**Neurospora crassa grpe GrpE protein homolog, mitochondrial**

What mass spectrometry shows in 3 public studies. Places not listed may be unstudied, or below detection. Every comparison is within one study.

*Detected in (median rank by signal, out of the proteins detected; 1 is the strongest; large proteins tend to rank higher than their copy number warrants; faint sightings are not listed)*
conidia — #500 of 3600 (1 study)
cultured cells — #720 of 3200 (2 studies, 700 to 740)
mycelium — #1300 of 3600 (1 study)